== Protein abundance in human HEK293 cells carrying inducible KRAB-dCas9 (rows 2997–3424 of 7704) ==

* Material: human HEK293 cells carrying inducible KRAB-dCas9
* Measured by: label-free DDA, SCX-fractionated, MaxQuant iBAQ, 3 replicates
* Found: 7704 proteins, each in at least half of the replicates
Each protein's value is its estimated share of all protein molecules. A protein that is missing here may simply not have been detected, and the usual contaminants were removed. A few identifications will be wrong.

* SDF2	26 ppm
* CLASP2	26 ppm
* FXN	26 ppm
* NT5C2	26 ppm
* C9orf78	26 ppm
* ACTR1B	26 ppm
* QDPR	26 ppm
* RAP2A	25 ppm
* TMEM9	25 ppm
* DCTN4	25 ppm
* UBL7	25 ppm
* TMBIM6	25 ppm
* SRPK2	25 ppm
* SVBP	25 ppm
* ACTR10	25 ppm
* NSUN4	25 ppm
* SHMT1	25 ppm
* SEPTIN8	25 ppm
* CCDC134	25 ppm
* CYSTM1	25 ppm
* AFG2A	25 ppm
* RDH13	25 ppm
* BLOC1S6	25 ppm
* UBE3A	25 ppm
* SNX17	25 ppm
* TUBGCP4	25 ppm
* STRN4	25 ppm
* HOOK3	25 ppm
* ARFGAP2	25 ppm
* TTF2	25 ppm
* LSS	25 ppm
* IWS1	25 ppm
* ZFAND5	25 ppm
* PYCR3	25 ppm
* LTN1	25 ppm
* NME7	25 ppm
* CKAP2	25 ppm
* BUB1B	25 ppm
* CPSF1	25 ppm
* CHAF1A	25 ppm
* NUDT19	25 ppm
* MYO1D	25 ppm
* CHTF8	25 ppm
* PROCR	25 ppm
* ALKBH5	25 ppm
* EIPR1	25 ppm
* GTF2H5	25 ppm
* DERL2	25 ppm
* FBXO22	25 ppm
* NABP2	25 ppm
* TRAM1	25 ppm
* PRKCI	25 ppm
* PTBP2	25 ppm
* RADX	25 ppm
* DMAC1	25 ppm
* DPH2	25 ppm
* TOM1	25 ppm
* HDDC3	25 ppm
* RPUSD4	24 ppm
* VTI1B	24 ppm
* LYN	24 ppm
* PBRM1	24 ppm
* GMDS	24 ppm
* MTPAP	24 ppm
* KCTD5	24 ppm
* ANAPC5	24 ppm
* TFIP11	24 ppm
* NIPSNAP3A	24 ppm
* PTGR1	24 ppm
* NUDT16L1	24 ppm
* RHOC	24 ppm
* QRSL1	24 ppm
* GOSR1	24 ppm
* GTF2H2C	24 ppm
* SLC31A1	24 ppm
* ANKFY1	24 ppm
* GYS1	24 ppm
* NADK2	24 ppm
* DIDO1	24 ppm
* GTF2A1	24 ppm
* ATP6V1D	24 ppm
* DESI1	24 ppm
* USF1	24 ppm
* CEP43	24 ppm
* GRN	24 ppm
* CADM1	24 ppm
* PHKG2	24 ppm
* NRF1	24 ppm
* ASCC3	24 ppm
* RPP38	24 ppm
* DEGS1	24 ppm
* UBE4A	24 ppm
* FOXK2	24 ppm
* IDH2	24 ppm
* SFSWAP	24 ppm
* ACO1	24 ppm
* PLCB3	24 ppm
* IFT20	24 ppm
* METTL3	24 ppm
* B4GAT1	24 ppm
* NAA40	24 ppm
* CHCHD7	24 ppm
* MED15	24 ppm
* LGMN	24 ppm
* NECAP2	23 ppm
* MCAT	23 ppm
* RIC8A	23 ppm
* MOV10	23 ppm
* TSG101	23 ppm
* THAP11	23 ppm
* PTGES2	23 ppm
* PSMG4	23 ppm
* ARHGEF2	23 ppm
* PYM1	23 ppm
* POLA2	23 ppm
* PLCG1	23 ppm
* TOX4	23 ppm
* EZH2	23 ppm
* CDC27	23 ppm
* LRRFIP1	23 ppm
* SLC4A1AP	23 ppm
* NNAT	23 ppm
* GSN	23 ppm
* MT-ND5	23 ppm
* ABHD14B	23 ppm
* PAXX	23 ppm
* SETD3	23 ppm
* ABI1	23 ppm
* EXOC3	23 ppm
* GALNT2	23 ppm
* CRLF3	23 ppm
* ESYT2	23 ppm
* OSBPL11	23 ppm
* PDXDC1	23 ppm
* UBQLN2	23 ppm
* C1orf122	23 ppm
* CRABP2	23 ppm
* SH3GLB2	23 ppm
* XPO4	23 ppm
* MRPL34	23 ppm
* HEBP1	23 ppm
* PLAA	23 ppm
* BCL7A	23 ppm
* SCAMP1	23 ppm
* EXOC4	23 ppm
* MRPL54	23 ppm
* FAM118B	23 ppm
* YME1L1	23 ppm
* ANKRD17	23 ppm
* MPZL1	23 ppm
* NAT14	23 ppm
* MTHFS	23 ppm
* INTS14	23 ppm
* PDLIM3	23 ppm
* FTSJ1	23 ppm
* AGFG1	23 ppm
* ALG5	23 ppm
* BLVRB	23 ppm
* MANBAL	23 ppm
* UBR4	23 ppm
* DIAPH2	23 ppm
* L2HGDH	23 ppm
* PITRM1	23 ppm
* CTNNB1	22 ppm
* DPP9	22 ppm
* DDX51	22 ppm
* VPS33A	22 ppm
* ABCF3	22 ppm
* TNPO2	22 ppm
* INTS9	22 ppm
* ARIH2	22 ppm
* TMEM126A	22 ppm
* ELP2	22 ppm
* ZC3H14	22 ppm
* TMEM177	22 ppm
* SPIN1	22 ppm
* NXN	22 ppm
* TAB1	22 ppm
* URB1	22 ppm
* SCLY	22 ppm
* SH3BGRL3	22 ppm
* TIMM22	22 ppm
* ARHGEF7	22 ppm
* YLPM1	22 ppm
* SEC24B	22 ppm
* TAF10	22 ppm
* MRPL2	22 ppm
* ARSA	22 ppm
* TMOD1	22 ppm
* RRP36	22 ppm
* SPOUT1	22 ppm
* YJU2	22 ppm
* MED28	22 ppm
* ZCCHC8	22 ppm
* SMCHD1	22 ppm
* BCKDHB	22 ppm
* GBE1	22 ppm
* METTL16	22 ppm
* CHEK2	22 ppm
* RABEPK	22 ppm
* PDCL	22 ppm
* NOPCHAP1	22 ppm
* CHD1	22 ppm
* TOR1A	22 ppm
* CXADR	22 ppm
* THUMPD3	22 ppm
* ACOT9	22 ppm
* SDR39U1	22 ppm
* MRPS24	22 ppm
* COQ9	22 ppm
* RCOR1	22 ppm
* HARS2	22 ppm
* SDC2	22 ppm
* TLE1	22 ppm
* RIMOC1	22 ppm
* MED29	22 ppm
* PAGR1	22 ppm
* COMMD6	22 ppm
* FASTKD2	22 ppm
* TSC22D2	22 ppm
* SHTN1	22 ppm
* PDCD2	22 ppm
* NT5C3B	22 ppm
* COMMD3-BMI1	22 ppm
* SLC1A3	22 ppm
* CLPTM1	21 ppm
* TBC1D23	21 ppm
* SFT2D2	21 ppm
* IRF2BPL	21 ppm
* RPS6KA3	21 ppm
* ARFIP2	21 ppm
* NSMCE4A	21 ppm
* PDLIM7	21 ppm
* WDR54	21 ppm
* EED	21 ppm
* TMX3	21 ppm
* ZYX	21 ppm
* FOXJ3	21 ppm
* SELENOI	21 ppm
* SPTLC2	21 ppm
* POLB	21 ppm
* GBF1	21 ppm
* CTU2	21 ppm
* C1orf53	21 ppm
* AKAP8	21 ppm
* GCA	21 ppm
* NCAPD3	21 ppm
* NAGK	21 ppm
* EARS2	21 ppm
* TMED4	21 ppm
* LSM14A	21 ppm
* FAM111B	21 ppm
* PAK4	21 ppm
* TRIP4	21 ppm
* GIT1	21 ppm
* KEAP1	21 ppm
* SUZ12	21 ppm
* PTPN23	21 ppm
* MAEA	21 ppm
* UTP23	21 ppm
* IGBP1	21 ppm
* DCAKD	21 ppm
* RSBN1L	21 ppm
* ATP2B1	21 ppm
* KNSTRN	21 ppm
* RANBP9	21 ppm
* TOE1	21 ppm
* EGLN1	21 ppm
* POMP	21 ppm
* DLG1	21 ppm
* PPP1R9B	21 ppm
* NR2F2	21 ppm
* TARBP2	21 ppm
* CLCC1	20 ppm
* SLC25A20	20 ppm
* GPKOW	20 ppm
* STRN3	20 ppm
* HMG20A	20 ppm
* ZNF768	20 ppm
* NSMCE1	20 ppm
* MED27	20 ppm
* MED20	20 ppm
* ZCCHC3	20 ppm
* RTN3	20 ppm
* KTI12	20 ppm
* EXOC1	20 ppm
* POU3F3	20 ppm
* NT5C3A	20 ppm
* PPCS	20 ppm
* GGA2	20 ppm
* NANOGP1/NANOG/NANOGP8	20 ppm
* BASP1	20 ppm
* NUP214	20 ppm
* ALDH4A1	20 ppm
* MAP7D3	20 ppm
* RNF20	20 ppm
* USP24	20 ppm
* SCAMP2	20 ppm
* MSTO1	20 ppm
* NAA38	20 ppm
* ATP1B1	20 ppm
* PPP1R10	20 ppm
* UFSP2	20 ppm
* MLST8	20 ppm
* SAMD4B	20 ppm
* ZNF330	20 ppm
* RBM10	20 ppm
* UBE3C	20 ppm
* FADS1	20 ppm
* LAMTOR3	20 ppm
* TRIP10	20 ppm
* GPX4	20 ppm
* AASS	20 ppm
* TUBB8	20 ppm
* PATL1	20 ppm
* EXOC2	20 ppm
* CRYGD	20 ppm
* ANAPC1	20 ppm
* ADA	20 ppm
* USP48	20 ppm
* MIA3	20 ppm
* MTOR	20 ppm
* GLB1	20 ppm
* DDX55	20 ppm
* NUP42	20 ppm
* PINX1	20 ppm
* DAXX	20 ppm
* CCNK	20 ppm
* OARD1	20 ppm
* GCLC	20 ppm
* MICALL1	20 ppm
* FKBP14	19 ppm
* EYA3	19 ppm
* NDUFV3	19 ppm
* SMARCAD1	19 ppm
* NME6	19 ppm
* ASPSCR1	19 ppm
* UTP20	19 ppm
* RPIA	19 ppm
* MMUT	19 ppm
* CCNH	19 ppm
* WDR33	19 ppm
* UBR5	19 ppm
* CWC22	19 ppm
* AVEN	19 ppm
* CROCC	19 ppm
* SUGCT	19 ppm
* POLR3C	19 ppm
* RACGAP1	19 ppm
* TRAPPC6B	19 ppm
* MT-ND2	19 ppm
* LYRM4	19 ppm
* PLBD2	19 ppm
* SKP2	19 ppm
* AGPAT1	19 ppm
* ERC1	19 ppm
* ZC3HC1	19 ppm
* CTSV	19 ppm
* EXOC8	19 ppm
* CCDC50	19 ppm
* SMYD5	19 ppm
* RAP2B	19 ppm
* INTS11	19 ppm
* BSDC1	19 ppm
* CAST	19 ppm
* OBI1	19 ppm
* SMAD2	19 ppm
* OSBPL8	19 ppm
* GTF2E1	19 ppm
* TATDN1	19 ppm
* STX8	19 ppm
* HLA-C	19 ppm
* ATAD3B	19 ppm
* NDC80	19 ppm
* URB2	19 ppm
* MIER1	19 ppm
* RNF113A	19 ppm
* GTF2H3	19 ppm
* ARFIP1	19 ppm
* IKBKG	19 ppm
* MPHOSPH8	19 ppm
* RABGGTA	19 ppm
* OCRL	19 ppm
* LIG1	19 ppm
* HEMK2	19 ppm
* PIGS	19 ppm
* EXOC5	19 ppm
* UXT	19 ppm
* HUS1	19 ppm
* SLC35F6	18 ppm
* FBXO3	18 ppm
* HIGD1A/HIGD1C	18 ppm
* ACOX1	18 ppm
* MRPL35	18 ppm
* WASL	18 ppm
* MRGBP	18 ppm
* ACOT8	18 ppm
* DHX33	18 ppm
* EMC10	18 ppm
* ASCC2	18 ppm
* JUN	18 ppm
* JUP	18 ppm
* POLR3E	18 ppm
* HMGN5	18 ppm
* WASHC5	18 ppm
* TAX1BP3	18 ppm
* LGALSL	18 ppm
* KHDRBS3	18 ppm
* CTNNBIP1	18 ppm
* TRMT2A	18 ppm
* HSDL1	18 ppm
* LSM5	18 ppm
* NFYB	18 ppm
* ZBTB10	18 ppm
* NAF1	18 ppm
* MEN1	18 ppm
* TOR1AIP2	18 ppm
* MEPCE	18 ppm
* DNAJC21	18 ppm
* BABAM1	18 ppm
* USP11	18 ppm
* MAP4K4	18 ppm
* ISCU	18 ppm
* MINPP1	18 ppm
* DIP2B	18 ppm
* DHX29	18 ppm
* HOXA10	18 ppm
* COQ7	18 ppm